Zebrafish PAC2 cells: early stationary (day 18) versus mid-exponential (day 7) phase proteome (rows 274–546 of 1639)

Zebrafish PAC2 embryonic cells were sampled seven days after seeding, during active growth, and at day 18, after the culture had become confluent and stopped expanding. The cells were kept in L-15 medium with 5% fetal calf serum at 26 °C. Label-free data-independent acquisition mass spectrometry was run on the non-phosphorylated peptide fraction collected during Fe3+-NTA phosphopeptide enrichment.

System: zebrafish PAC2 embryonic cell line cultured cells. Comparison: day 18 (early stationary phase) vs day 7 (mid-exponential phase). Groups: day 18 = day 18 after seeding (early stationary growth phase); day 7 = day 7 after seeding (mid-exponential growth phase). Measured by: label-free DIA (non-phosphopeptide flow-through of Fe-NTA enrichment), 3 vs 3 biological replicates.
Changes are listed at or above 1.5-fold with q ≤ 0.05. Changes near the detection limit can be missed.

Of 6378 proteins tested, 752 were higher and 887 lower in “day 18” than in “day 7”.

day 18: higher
gene	description	factor	consistent replicates
tkfc	Triokinase/FMN cyclase	2.7×	3/3
ankrd44	Serine/threonine-protein phosphatase 6 regulatory ankyrin repeat subunit B isoform X2	2.7×	3/3
vasnb	LOC100004428 protein	2.7×	3/3
ttc38	Tetratricopeptide repeat protein 38	2.7×	3/3
A0A8M3B2N6		2.7×	3/3
prrx1b	Paired mesoderm homeobox protein 1b isoform X1	2.7×	3/3
ldlrap1a	Low density lipoprotein receptor adapter protein 1a isoform X1	2.7×	3/3
b3glcta	Beta-3-glucosyltransferase a	2.7×	3/3
tep1	Telomerase protein component 1	2.7×	3/3
kyat1	Kynurenine aminotransferase 1	2.7×	3/3
ptgr2	Prostaglandin reductase 2	2.7×	3/3
gpx7	Glutathione peroxidase	2.6×	3/3
macroh2a2	Core histone macro-H2A	2.6×	3/3
si:ch211-225b11.1	Transporter	2.6×	3/3
pcdh2ab6	Cadherin-related neuronal receptor variable 6	2.6×	3/3
si:zfos-364h11.1	NLR family CARD domain-containing protein 3 isoform X2	2.6×	3/3
bcas3	BCAS3 microtubule associated cell migration factor	2.6×	3/3
sirt3	NAD-dependent protein deacetylase sirtuin-3, mitochondrial isoform X1	2.6×	3/3
lama1	Laminin A chain	2.6×	3/3
si:dkey-7j14.6	Si:dkey-7j14.6	2.6×	3/3
tmcc3	Transmembrane and coiled-coil domain family 3	2.6×	3/3
hnrnph1	Heterogeneous nuclear ribonucleoprotein H isoform X1	2.6×	3/3
tmem38b	Trimeric intracellular cation channel type B	2.6×	3/3
sccpdhb	Saccharopine dehydrogenase-like oxidoreductase	2.6×	3/3
adgre5b.2	Adhesion G protein-coupled receptor E5	2.6×	3/3
pdk4	Protein-serine/threonine kinase	2.6×	3/3
wipf1b	WAS/WASL-interacting protein family member 1	2.6×	3/3
hp1bp3	Heterochromatin protein 1-binding protein 3	2.6×	3/3
A0A8M9PW23		2.6×	3/3
A0A8M9PRK7		2.6×	3/3
A0A8M9PD17		2.5×	3/3
h6pd	GDH/6PGL endoplasmic bifunctional protein	2.5×	3/3
gstp1.2	Glutathione S-transferase	2.5×	3/3
rbl2	Retinoblastoma-like protein 2 isoform X3	2.5×	3/3
si:ch211-140m22.7	ATP synthase peripheral stalk subunit F6, mitochondrial	2.5×	3/3
si:dkey-28b4.8	Calcium-transporting ATPase	2.5×	3/3
prkcab	Protein kinase C	2.5×	3/3
dpysl3	Dihydropyrimidinase-related protein 3	2.5×	3/3
lyn	Tyrosine-protein kinase	2.5×	3/3
tox	Thymocyte selection-associated high mobility group box	2.5×	3/3
keap1b	Kelch-like ECH-associated protein 1B	2.5×	3/3
svild	Supervillin d	2.5×	3/3
rad21b	RAD21 cohesin complex component b	2.5×	3/3
agla	Glycogen debranching enzyme	2.5×	3/3
ggcx	Vitamin K-dependent gamma-carboxylase	2.5×	3/3
A0A8M2BI26		2.5×	3/3
gstt1a	glutathione transferase	2.5×	3/3
dnase2	Deoxyribonuclease-2-alpha	2.5×	3/3
ass1	Argininosuccinate synthase	2.5×	3/3
nrp2b	Neuropilin	2.5×	3/3
acap2b	Arf-GAP with coiled-coil, ANK repeat and PH domain-containing protein	2.5×	3/3
esyt1b	Extended synaptotagmin-1 isoform X1	2.5×	3/3
oxsm	3-oxoacyl-[acyl-carrier-protein] synthase	2.5×	3/3
akt1s1	AKT1 substrate 1 (proline-rich)	2.5×	3/3
col1a2	Collagen alpha-2(I) chain isoform X1	2.5×	3/3
rigi	RNA helicase	2.5×	3/3
atp2a3	Calcium-transporting ATPase	2.5×	3/3
si:ch211-31o18.2	Novel protein	2.4×	3/3
mmp2	72 kDa type IV collagenase	2.4×	3/3
nme9	Thioredoxin domain-containing protein 6 isoform X1	2.4×	3/3
rmdn1	Regulator of microtubule dynamics protein 1	2.4×	3/3
fuca2	Alpha-L-fucosidase	2.4×	3/3
ccl44	Chemokine (C-C motif) ligand 44	2.4×	3/3
krt18	Keratin, type I cytoskeletal 18	2.4×	3/3
serpinb14	Serpin B6	2.4×	3/3
A0A8M9P595		2.4×	3/3
ak4	Adenylate kinase 4, mitochondrial	2.4×	3/3
aldh3a2b	Aldehyde dehydrogenase	2.4×	3/3
puraa	Pur-alpha	2.4×	3/3
arfip1	Arfaptin-1 isoform X1	2.4×	3/3
A0A8M6YY36		2.4×	3/3
hmox1a	Heme oxygenase	2.4×	3/3
sos1	Son of sevenless homolog 1	2.4×	3/3
hs2st1b	Heparan sulfate 2-O-sulfotransferase 1	2.4×	3/3
cbr1	carbonyl reductase (NADPH)	2.4×	3/3
wdr45	WD repeat domain phosphoinositide-interacting protein 4	2.4×	3/3
ENSBTAP00000026534		2.4×	3/3
spata20	Spermatogenesis-associated 20	2.4×	3/3
arsa	Arylsulfatase A	2.4×	3/3
rfx2	DNA-binding protein RFX2	2.4×	3/3
col1a1b	Collagen, type I, alpha 1b isoform X1	2.4×	3/3
gstz1	Maleylacetoacetate isomerase	2.4×	3/3
hspa12b	HSPA12B	2.4×	3/3
A0A8M6Z9Q6		2.4×	3/3
col1a1a	Chihuahua	2.4×	3/3
tmt1a.1	Methyltransferase like 7A	2.4×	3/3
A0A8M9QF30		2.3×	3/3
ppip5k1a	Inositol hexakisphosphate and diphosphoinositol-pentakisphosphate kinase	2.3×	3/3
add3a	Adducin 3 (gamma) a	2.3×	3/3
pid1	PTB-containing, cubilin and LRP1-interacting protein	2.3×	3/3
A0A8M1PZU4		2.3×	3/3
mrc2	C-type mannose receptor 2	2.3×	3/3
plekhs1.3	Uncharacterized protein LOC557029	2.3×	3/3
dock8	Dedicator of cytokinesis protein 8 isoform X2	2.3×	3/3
si:ch211-91p5.3	Si:ch211-91p5.3	2.3×	3/3
lrp1ab	Low-density lipoprotein receptor-related protein 1 isoform X1	2.3×	3/3
prss59	Serine protease 16	2.3×	3/3
ephx2	Bifunctional epoxide hydrolase 2	2.3×	3/3
pter	N-acetyltaurine hydrolase	2.3×	3/3
sdhb	Succinate dehydrogenase [ubiquinone] iron-sulfur subunit, mitochondrial	2.3×	3/3
anxa3b	Annexin	2.3×	3/3
vat1	Synaptic vesicle membrane protein VAT-1 homolog	2.3×	3/3
armc9	LisH domain-containing protein ARMC9	2.3×	3/3
ror1	Inactive tyrosine-protein kinase transmembrane receptor ROR1	2.3×	3/3
pygb	Alpha-1,4 glucan phosphorylase	2.3×	3/3
abat	4-aminobutyrate aminotransferase, mitochondrial	2.3×	3/3
A0A8M9PU63		2.3×	3/3
nucks1a	Nuclear casein kinase and cyclin-dependent kinase substrate 1	2.3×	3/3
kank1b	KN motif and ankyrin repeat domain-containing protein 1b isoform X1	2.3×	3/3
oplah	5-oxoprolinase	2.2×	3/3
tenm3	Teneurin-3	2.2×	3/3
slc22a31	Solute carrier family 22 member 31	2.2×	3/3
haao	3-hydroxyanthranilate 3,4-dioxygenase	2.2×	3/3
psmb12	Proteasome subunit beta	2.2×	3/3
oxr1a	Oxidation resistance protein 1	2.2×	3/3
si:dkey-240h12.4	Death-associated protein kinase 2	2.2×	3/3
soul4	SOUL4	2.2×	3/3
abtb1	Ankyrin repeat and BTB/POZ domain-containing protein 1	2.2×	3/3
rgn	Regucalcin	2.2×	3/3
erlin1	Erlin-1	2.2×	3/3
arsh	Arylsulfatase D isoform X1	2.2×	3/3
eef2k	Eukaryotic elongation factor 2 kinase	2.2×	3/3
sorbs3	Vinexin	2.2×	3/3
ifi44a1	Interferon-induced protein 44-like	2.2×	3/3
ctsa	Carboxypeptidase	2.2×	3/3
entpd1	Ectonucleoside triphosphate diphosphohydrolase 1	2.2×	3/3
scrn2	Secernin-2	2.2×	3/3
hexd	beta-N-acetylhexosaminidase	2.2×	3/3
flot2a	Flotillin-2a	2.2×	3/3
crtap	Cartilage associated protein	2.2×	3/3
ppm1e	Protein phosphatase 1E	2.2×	3/3
ube2r2	E2 ubiquitin-conjugating enzyme	2.2×	3/3
ugt2b6	UDP-glucuronosyltransferase	2.2×	3/3
phykpl	5-phosphohydroxy-L-lysine phospho-lyase	2.2×	3/3
flot2b	Flotillin	2.2×	3/3
rims3	Regulating synaptic membrane exocytosis protein 3	2.1×	3/3

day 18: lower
symbol	name	factor	consistent replicates
rfc4	Replication factor C subunit 4	3.3×	3/3
mcmbp	Mini-chromosome maintenance complex-binding protein	3.3×	3/3
ctnnd2b	Catenin delta-2b isoform X6	3.3×	2/2
tagln3b	Transgelin	3.3×	3/3
ncapg	Condensin complex subunit 3	3.3×	3/3
AK6	Adenylate kinase isoenzyme 6	3.3×	3/3
asf1ba	Histone chaperone asf1b-A	3.2×	3/3
ube2g1b	Ubiquitin-conjugating enzyme E2 G1	3.2×	3/3
cd151	Tetraspanin	3.2×	3/3
rpa3	Replication protein A 14 kDa subunit	3.2×	3/3
cdk2	cyclin-dependent kinase	3.2×	3/3
acsl4a	long-chain-fatty-acid--CoA ligase	3.2×	3/3
kif20ba	Kinesin-like protein KIF20B isoform X1	3.2×	3/3
zmp:0000000624	Protein cholesin isoform X1	3.2×	3/3
dnajc8	DnaJ homolog subfamily C member 8	3.2×	3/3
aclya	ATP-citrate synthase	3.1×	3/3
rpa1	Replication protein A 70 kDa DNA-binding subunit	3.1×	3/3
lyar	Cell growth-regulating nucleolar protein	3.1×	3/3
pcolce2b	Procollagen C-endopeptidase enhancer 2b	3.1×	3/3
endog	Endonuclease	3×	3/3
oxnad1	Oxidoreductase NAD-binding domain-containing protein 1	3×	3/3
ccn1	CCN family member 1	3×	3/3
slc41a1	Solute carrier family 41 member 1	3×	2/2
hpse2	Inactive heparanase-2 isoform X1	3×	2/2
A0A8M3AWF9		3×	3/3
rfc2	Replication factor C subunit 2	3×	3/3
dnajc9	DnaJ homolog subfamily C member 9	3×	3/3
cenpi	Centromere protein I	3×	3/3
slc2a1b	Solute carrier family 2 member 1b	3×	3/3
lss	Terpene cyclase/mutase family member	3×	3/3
ankrd52	Serine/threonine-protein phosphatase 6 regulatory ankyrin repeat subunit C	3×	3/3
nmd3	60S ribosomal export protein NMD3	2.9×	3/3
shmt1	Serine hydroxymethyltransferase	2.9×	3/3
A0A8M1Q7X2		2.9×	3/3
rfc5	Activator 1 subunit 5	2.9×	3/3
nop16	Nucleolar protein 16	2.9×	2/2
otc	ornithine carbamoyltransferase	2.9×	3/3
prmt7	Protein arginine N-methyltransferase 7	2.9×	3/3
A0A8M1PRT4		2.9×	3/3
dimt1l	rRNA adenine N(6)-methyltransferase	2.9×	3/3
scarb2b	Lysosome membrane protein 2 isoform X1	2.9×	3/3
myo10l3	Unconventional myosin-X isoform X1	2.9×	3/3
pold1	DNA polymerase	2.9×	3/3
ccn5	WNT1 inducible signaling pathway protein 2	2.9×	3/3
sptlc2a	serine C-palmitoyltransferase	2.8×	3/3
dohh	Deoxyhypusine hydroxylase	2.8×	2/2
igflr1	IGF-like family receptor 1	2.8×	3/3
pes	Pescadillo	2.8×	3/3
prim1	DNA primase	2.8×	2/2
fen1	Flap endonuclease 1	2.8×	3/3
oat	Ornithine aminotransferase	2.8×	3/3
zgc:110782	Uncharacterized protein LOC541358	2.8×	3/3
polr3d	DNA-directed RNA polymerase III subunit RPC4	2.8×	3/3
casp3b	Caspase-3	2.8×	3/3
dkk2	Dickkopf-related protein 2 precursor	2.8×	3/3
mrto4	Ribosome assembly factor mrt4	2.8×	3/3
mtmr4	phosphatidylinositol-3,5-bisphosphate 3-phosphatase	2.8×	3/3
rnaseh2a	Ribonuclease	2.8×	3/3
nsun5	28S rRNA (Cytosine-C(5))-methyltransferase isoform X2	2.8×	3/3
gemin5	Gem-associated protein 5 isoform X2	2.8×	3/3
nasp	Nuclear autoantigenic sperm protein	2.8×	3/3
hk2	Hexokinase-2	2.8×	3/3
tfb1m	rRNA adenine N(6)-methyltransferase	2.8×	3/3
rpa2	Replication factor A protein 2	2.7×	3/3
zbed4	Zinc finger BED domain-containing protein 4	2.7×	3/3
npm1a	Nucleophosmin	2.7×	3/3
prss23	Serine protease	2.7×	3/3
lrwd1	Leucine-rich repeat and WD repeat-containing protein 1	2.7×	3/3
flvcr1	Choline/ethanolamine transporter FLVCR1	2.7×	3/3
kif2c	Kinesin-like protein	2.7×	3/3
topbp1	DNA topoisomerase 2-binding protein 1	2.7×	3/3
mrps7	Small ribosomal subunit protein uS7m	2.7×	3/3
arf4b	ADP-ribosylation factor	2.7×	3/3
glula	Glutamine synthetase	2.6×	3/3
slc1a3a	Amino acid transporter	2.6×	3/3
kif11	Kinesin family member 11	2.6×	2/2
cdkal1	Threonylcarbamoyladenosine tRNA methylthiotransferase	2.6×	3/3
ube2g1a	Ubiquitin-conjugating enzyme E2 G1	2.6×	3/3
grpel1	GrpE protein homolog	2.6×	3/3
ubl5	Ubiquitin-like protein 5	2.6×	3/3
si:ch211-196c10.15	Si:ch211-196c10.15	2.6×	3/3
ntmt1	N-terminal Xaa-Pro-Lys N-methyltransferase 1	2.6×	3/3
ythdc2	RNA helicase	2.6×	3/3
ncdn	Neurochondrin	2.6×	3/3
ubr7	Putative E3 ubiquitin-protein ligase UBR7	2.6×	3/3
acox3	Acyl-coenzyme A oxidase	2.6×	3/3
slc1a4	Amino acid transporter	2.6×	3/3
A0A8M3BAJ1		2.6×	3/3
gne	Bifunctional UDP-N-acetylglucosamine 2-epimerase/N-acetylmannosamine kinase	2.6×	3/3
max	Protein max	2.6×	3/3
slc7a5	Large neutral amino acids transporter small subunit 1	2.6×	3/3
M9MMA4		2.6×	3/3
elovl2	Elongation of very long chain fatty acids protein 2	2.6×	3/3
rrp7a	Ribosomal RNA-processing protein 7 homolog A	2.6×	3/3
scd	stearoyl-CoA 9-desaturase	2.6×	3/3
mthfd1l	Monofunctional C1-tetrahydrofolate synthase, mitochondrial	2.6×	3/3
zwilch	Protein zwilch homolog	2.5×	3/3
eed	Polycomb protein eed	2.5×	3/3
marcksa	Myristoylated alanine-rich C-kinase substrate	2.5×	3/3
ccdc80	Coiled-coil domain-containing protein 80	2.5×	3/3
rrn3	RNA polymerase I-specific transcription initiation factor RRN3	2.5×	3/3
abcf2a	ATP-binding cassette sub-family F member 2	2.5×	3/3
pold3	DNA polymerase delta subunit 3	2.5×	2/2
ssrp1a	FACT complex subunit SSRP1	2.5×	3/3
chek2	Serine/threonine-protein kinase Chk2 isoform X1	2.5×	3/3
bud23	18S rRNA (guanine-N(7))-methyltransferase	2.5×	3/3
A0A8M6YZC0		2.5×	3/3
tnfaip6	Tumor necrosis factor-inducible gene 6 protein	2.5×	3/3
zpr1	Zinc finger protein ZPR1	2.5×	3/3
baz1b	Tyrosine-protein kinase BAZ1B	2.5×	3/3
kpnb3	Importin-5	2.5×	3/3
noa1	Nitric oxide-associated 1	2.4×	3/3
gapdh	Glyceraldehyde-3-phosphate dehydrogenase	2.4×	3/3
slc29a1a	Equilibrative nucleoside transporter 1a isoform X1	2.4×	3/3
pdcd2	Programmed cell death 2	2.4×	3/3
slit3	Slit homolog 3 (Drosophila)	2.4×	3/3
tango6	Transport and Golgi organization protein 6 homolog isoform X1	2.4×	3/3
rbl1	Retinoblastoma-like protein 1	2.4×	3/3
aar2	Protein AAR2 homolog	2.4×	3/3
fj81b03	Uncharacterized protein LOC445149	2.4×	3/3
gk5	Glycerol kinase 5	2.4×	2/2
ppp4r3b	Serine/threonine-protein phosphatase 4 regulatory subunit 3	2.4×	3/3
nt5c3	Cytosolic 5'-nucleotidase 3	2.4×	3/3
A0A8M9PT95		2.4×	3/3
psme3	Proteasome activator complex subunit 3	2.4×	3/3
plxna4	Plexin-A4	2.4×	3/3
dhfr	dihydrofolate reductase	2.4×	3/3
ddx49	Probable ATP-dependent RNA helicase DDX49	2.4×	3/3
asf1bb	Histone chaperone asf1b-B	2.4×	3/3
gfm1	Elongation factor G, mitochondrial	2.4×	3/3
A0A8M9QJJ8		2.4×	3/3
pold2	DNA polymerase delta subunit 2	2.4×	3/3
numbl	Numb-like protein	2.4×	3/3
aamp	Angio-associated migratory cell protein	2.4×	3/3
A0A8M3AVC6		2.4×	3/3
smfn	Oligoribonuclease, mitochondrial	2.4×	3/3
chtf18	Chromosome transmission fidelity protein 18 homolog	2.4×	3/3